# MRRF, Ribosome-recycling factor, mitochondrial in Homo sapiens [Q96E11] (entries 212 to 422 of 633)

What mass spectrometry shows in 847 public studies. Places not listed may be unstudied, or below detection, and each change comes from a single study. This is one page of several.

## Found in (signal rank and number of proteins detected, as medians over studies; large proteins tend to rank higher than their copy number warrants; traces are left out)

jejunal mucosa; #2400 of 6400 (1 study)
MDA-MB-415 cells; #1900 of 4000 (1 study)
microglia; #2600 of 7200 (1 study)
T-REx-293 cells; #2600 of 7100 (2 studies, 2200 to 2900)
PNT1A cells; #2200 of 5300 (1 study)
MEG-01 cells; #2600 of 7300 (2 studies, 2600 to 2700)
SUM159PT cells; #2300 of 5600 (4 studies, 2100 to 2500)
K562 cells; #2600 of 6900 (17 studies, middle half 2200 to 3600)
luminal progenitor cells; #2400 of 5800 (1 study)
HT-1080 cells; #2500 of 6600 (4 studies, 2000 to 2800)
PLB-985 cells; #2400 of 5900 (1 study)
MOLT-4 cells; #2400 of 6100 (1 study)
OCI-AML5 cells; #2400 of 5900 (1 study)
MM.1S cells; #2300 of 5600 (8 studies, middle half 1900 to 2800)
NLF cells; #1900 of 3600 (1 study)
soleus muscle; #2100 of 4700 (2 studies, 1000 to 3200)
left atrium; #2300 of 5300 (1 study)
WPMY-1 cells; #1700 of 3100 (1 study)
HBEC3-KT cells; #2100 of 4600 (1 study)
AC16 cells; #2500 of 6500 (2 studies, 2100 to 2900)
SH-SY5Y cells; #2700 of 7500 (11 studies, middle half 2000 to 3100)
MDA-MB-231 cells; #2400 of 5700 (21 studies, middle half 2100 to 2800)
MCF-7 cells; #2300 of 5300 (24 studies, middle half 1800 to 2700)
A375R cells; #2400 of 5600 (1 study)
SK-MEL-28 cells; #2600 of 7000 (2 studies, 1500 to 3700)
monocyte-derived mature dendritic cells; #2000 of 3900 (1 study)
pelvis bone marrow; #2300 of 5500 (1 study)
granulosa cells; #2100 of 4600 (1 study)
SK-OV-3 cells; #2100 of 4400 (4 studies, 620 to 3100)
SKM-1 cells; #2500 of 6000 (1 study)
OPM-2 cells; #2900 of 8100 (1 study)
giant cell tumor of bone cells; #2700 of 7000 (1 study)
cerebral cortex; #2500 of 6100 (2 studies, 1600 to 3300)
iPSC-derived microglia; #2600 of 6700 (2 studies, 2400 to 2800)
lung endothelial cells; #2900 of 8500 (1 study)
THP-1 cells; #2500 of 6000 (9 studies, middle half 2300 to 2700)
SNU-C5 cells (Homo sapiens with Escherichia coli); #3000 of 9100 (1 study)
SNU-C5 cells; #2800 of 8000 (1 study)
Hs 578T cells; #2400 of 5800 (1 study)
kidney tubulointerstitium; #2600 of 6800 (1 study)
QBI-293 cells; #2700 of 7000 (1 study)
RC-K8 cells; #2800 of 7800 (1 study)
colorectal tumor; #2700 of 7000 (2 studies, 2400 to 3000)
medulloblastoma; #2900 of 8200 (1 study)
OKF6/TERT1 cells; #2100 of 4100 (1 study)
SiHa cells (Homo sapiens with Human papillomavirus type 16); #2000 of 3900 (1 study)
kidney cortex; #2200 of 4600 (2 studies, 1800 to 2600)
pluripotent stem cells; #2400 of 5600 (1 study)
medulloblastoma tumor; #2900 of 8300 (1 study)
fibroblasts (Homo sapiens with Human betaherpesvirus 5); #2700 of 6900 (1 study)
mature monocyte-derived dendritic cells; #2000 of 3800 (1 study)
HepG2 cells; #2800 of 7400 (14 studies, middle half 2200 to 3300)
NCI-H2030 cells; #2600 of 6200 (1 study)
KG-1 cells; #2500 of 6000 (1 study)
OCI-Ly1 cells; #2900 of 7900 (1 study)
iPSC-derived macrophages; #2200 of 4500 (4 studies, 2000 to 2800)
Jurkat cells; #2600 of 6500 (11 studies, middle half 2400 to 3300)
Kasumi-1 cells; #2300 of 5000 (2 studies, 1800 to 2900)
MOLM-13 cells; #2900 of 7600 (2 studies)
tumor pericytes; #2500 of 5600 (1 study)
Panc-1 cells; #2700 of 6600 (5 studies, 2200 to 3500)
NCI-H660 cells; #3200 of 9500 (1 study)
endothelial colony forming cells; #3000 of 8300 (1 study)
breast tumor; #2200 of 4600 (3 studies, 1400 to 2600)
prefrontal cortex; #3100 of 8500 (1 study)
neural stem cells; #3000 of 8400 (2 studies, 350 to 5700)
synovial fibroblasts; #2100 of 4100 (2 studies, 810 to 3400)
SU.86.86 cells; #3000 of 7900 (1 study)
DAOY cells; #2600 of 5900 (2 studies, 1300 to 3900)
OE19 cells; #1900 of 3200 (1 study)
LS1034 cells; #3000 of 7900 (1 study)
valve interstitial cells; #2900 of 7600 (1 study)
SIG-M5 cells; #2600 of 5800 (1 study)
patient-derived glioblastoma cells; #2100 of 4100 (1 study)
intracellular in epithelial cells (Pseudomonas aeruginosa with Homo sapiens); #2200 of 4200 (1 study)
prostate tumor orthograft (Homo sapiens with Mus musculus); #1800 of 3000 (1 study)
intestinal epithelial cell monolayers; #2500 of 5500 (1 study)
Merkel cell carcinoma xenograft tumor (Homo sapiens with Mus musculus); #3500 of 11000 (1 study)
HPAC cells; #2600 of 6100 (1 study)
HMy2.C1R cells; #3000 of 7700 (1 study)
choroid plexus organoids; #2700 of 6300 (1 study)
heart left ventricle; #2500 of 5500 (3 studies, 1800 to 2800)
NCI-H1650 cells; #2000 of 3300 (1 study)
BT-20 cells; #2600 of 6000 (2 studies, 2300 to 3000)
NCI-H1975 cells; #3000 of 7900 (1 study)
Ishikawa cells; #2500 of 5400 (2 studies, 2300 to 2700)
HEK293 Flp-In cells; #3100 of 8400 (1 study)
HBLAK cells; #1700 of 2400 (1 study)
HUVEC; #2800 of 6500 (5 studies, 1900 to 3300)
H226 cells; #1900 of 3100 (1 study)
H1944 cells; #1800 of 2700 (1 study)
iPSC-derived cardioids; #2300 of 4600 (1 study)
germinal vesicle oocytes; #2700 of 6000 (1 study)
tonsil; #2400 of 5000 (1 study)
A549 cells (Homo sapiens with Simian adenovirus Y25 with Severe acute respiratory syndrome coronavirus 2); #2800 of 6400 (1 study)
rectal cancer; #2200 of 4000 (1 study)
Ewing sarcoma xenograft tumors (Homo sapiens with Mus musculus); #2600 of 5600 (1 study)
cardiac organoids; #2400 of 5000 (2 studies, 1300 to 3600)
PC-3 cells; #2800 of 6600 (8 studies, middle half 1500 to 4000)
A375 cells; #2700 of 6000 (12 studies, middle half 2200 to 3000)
CHME3 cells; #2100 of 3800 (1 study)
HFF-1 cells; #2500 of 5400 (3 studies, 1700 to 3300)
exocrine pancreas; #2700 of 5800 (2 studies, 2200 to 3100)
liver endothelial cells; #3200 of 8400 (1 study)
Capan-2 cells; #2400 of 4900 (1 study)
MDA-MB-468 cells; #2700 of 6200 (4 studies, 2300 to 3300)
LPS141 cells; #2900 of 6600 (1 study)
SK-MEL-147 cells; #3100 of 8000 (1 study)
KM12C cells; #2900 of 6800 (1 study)
OCI cells; #1900 of 2900 (1 study)
OCI-AML2 cells; #2600 of 5200 (2 studies, 2200 to 2900)
JeKo-1 cells; #2600 of 5500 (1 study)
blood platelets; #2300 of 4100 (1 study)
bone marrow mesenchymal stem cells; #3000 of 7100 (1 study)
fibroblasts; #3000 of 7300 (3 studies, 2500 to 4900)
naive pluripotent stem cells; #2300 of 4300 (1 study)
HFFF2 cells (Homo sapiens with Human betaherpesvirus 5); #2900 of 6800 (1 study)
lung; #3500 of 9800 (2 studies, 2600 to 4400)
HFFF2 cells; #2900 of 6700 (1 study)
OE33 cells; #2400 of 4600 (2 studies, 1400 to 3400)
A549-ACE2 cells (Homo sapiens with Severe acute respiratory syndrome coronavirus 2); #2700 of 5700 (3 studies, 1600 to 3300)
GSC456 glioblastoma stem cells; #3000 of 7000 (1 study)
primary hepatocytes; #2600 of 5400 (2 studies, 2600 to 2700)
organotypic epidermis; #2900 of 6700 (1 study)
kidney; #2400 of 4500 (3 studies, 980 to 4200)
OV81.2 cells; #3000 of 7200 (1 study)
hepatocyte-like cells; #2000 of 3300 (1 study)
A-498 cells; #3100 of 7400 (1 study)
2-cell embryo; #2800 of 6100 (1 study)
ML-2 cells; #2700 of 5800 (1 study)
monocytes; #2200 of 3900 (1 study)
HFF-1 cells (Homo sapiens with Human betaherpesvirus 5); #2600 of 5100 (1 study)
Ramos cells; #2700 of 5500 (4 studies, 1500 to 4100)
astrocytes (Homo sapiens with Human immunodeficiency virus 1 with Severe acute respiratory syndrome coronavirus 2); #2700 of 5600 (1 study)
dermal fibroblasts; #2800 of 6200 (4 studies, 2100 to 3800)
SKOV3-IP1 cells; #2900 of 6300 (1 study)
SaOS-2 cells; #2700 of 5400 (2 studies, 1200 to 4200)
intermediate monocytes; #2300 of 4100 (1 study)
A549-ACE2 cells; #2800 of 5700 (3 studies, 1600 to 3000)
cardiac endothelial cells; #3400 of 8400 (1 study)
THP-1 macrophages; #2700 of 5500 (7 studies, 2100 to 3900)
blood outgrowth endothelial cells; #3400 of 8300 (1 study)
embryonic stem cells; #3100 of 7200 (5 studies, 2800 to 5600)
SW480 and SW620 cells; #2200 of 3700 (1 study)
astrocytes (Homo sapiens with Severe acute respiratory syndrome coronavirus 2); #2800 of 5600 (1 study)
Huh7 xenograft tumor (Homo sapiens with Mus musculus); #2400 of 4400 (1 study)
SCaBER cells; #2700 of 5400 (1 study)
thoracic aorta; #3100 of 6800 (1 study)
hepatocytes; #2600 of 4800 (2 studies)
umbilical vein endothelial cells; #2900 of 5900 (3 studies, 2600 to 3700)
HPNE cells; #2600 of 4900 (1 study)
bone marrow mesenchymal stromal cells; #2600 of 4800 (2 studies, 2300 to 2900)
pancreatic cancer cell lines; #2200 of 3500 (1 study)
astrocytes; #2800 of 5600 (1 study)
MD55A3 cells; #3300 of 7700 (1 study)
monocyte-derived mature dendritic cells (Homo sapiens with Human alphaherpesvirus 1); #2400 of 3900 (1 study)
dermal lymphatic endothelial cells; #2600 of 4600 (1 study)
LP-1 cells; #3400 of 8100 (1 study)
bone marrow stromal stem cells; #2300 of 3700 (1 study)
oral squamous cell carcinoma; #2600 of 4600 (1 study)
DLD-1 cells; #2600 of 4600 (7 studies, 1700 to 2900)
NB1 cells; #3500 of 8300 (2 studies, 2800 to 4100)
trophoblast stem cells; #2800 of 5200 (2 studies, 2600 to 2900)
retinal pigment epithelium; #3200 of 7100 (1 study)
kidney tubular epithelial cells; #3700 of 9200 (1 study)
synovial membrane; #3200 of 7000 (1 study)
LGG275 astrocytoma cells; #2800 of 5300 (1 study)
SW1990 cells; #3200 of 7000 (1 study)
brain microvascular endothelial cells; #3100 of 6500 (2 studies, 2900 to 3300)
prostate cancer organoids; #3200 of 7100 (1 study)
skin; #2700 of 5000 (2 studies, 1900 to 3500)
peripheral blood mononuclear cells; #3000 of 6100 (4 studies, 2800 to 3400)
GAMG cells; #3300 of 7400 (1 study)
OCI-AML3 cells; #2600 of 4300 (3 studies, 2400 to 2800)
renal proximal tubular epithelial cells; #3400 of 7500 (1 study)
tumor; #3100 of 6200 (1 study)
mammary xenograft tumor (Homo sapiens with Mus musculus); #3500 of 8100 (1 study)
colon mucosa; #2700 of 4600 (2 studies, 2400 to 2900)
diffuse intrinsic pontine glioma cells; #2400 of 3800 (1 study)
BT40 cells; #2700 of 4600 (1 study)
ChiPS4 cells; #2500 of 3900 (1 study)
RS4;11 cells; #3000 of 5800 (1 study)
renal proximal tubular epithelial cells (Homo sapiens with BK polyomavirus); #3500 of 7500 (1 study)
iPSC-derived cortical neurons; #2900 of 5500 (2 studies, 2500 to 3400)
DKFZ-BT40 cells; #3000 of 5600 (1 study)
skin tumor; #3200 of 6500 (1 study)
Expi293F cells; #2300 of 3400 (1 study)
brain; #3000 of 5500 (2 studies, 2600 to 3300)
urothelial cells; #3500 of 7500 (1 study)
EOL-1 cells; #3100 of 5900 (1 study)
KM12SM cells; #3300 of 6700 (1 study)
iPSC-derived cardiac cells; #3300 of 6800 (1 study)
A431/CCKBR cells; #2400 of 3500 (1 study)
ARPE-19 cells; #3700 of 8300 (1 study)
osteoblasts; #3400 of 7100 (1 study)
HFFF-TERT fibroblasts (Homo sapiens with Vaccinia virus); #3400 of 6900 (2 studies, 2600 to 4100)
CD4+CCR6+ T cells; #2900 of 5000 (1 study)
iPSC-derived neurons; #3400 of 6900 (5 studies, 2500 to 4300)
urothelial cells (Homo sapiens with BK polyomavirus); #3500 of 7500 (1 study)
HFFF-TERT fibroblasts; #3400 of 6900 (2 studies, 2600 to 4200)
cerebellum; #2400 of 3500 (2 studies, 2300 to 2600)
HUVEC-CS cells; #3200 of 5900 (1 study)
CD4+ T cells; #3600 of 7700 (2 studies, 3000 to 4200)
UM-UC-3 cells; #3000 of 5200 (1 study)
NB4 cells; #3200 of 6000 (1 study)
peripheral blood AML blasts; #3100 of 5500 (1 study)
U-937 cells; #3200 of 6100 (4 studies, 2700 to 3800)
SEM cells; #3700 of 8100 (1 study)
coronary artery endothelial cells; #2900 of 4800 (2 studies, 2700 to 3000)
BJ-5ta cells; #3300 of 6400 (1 study)
ovarian clear cell carcinoma cells; #3200 of 6100 (1 study)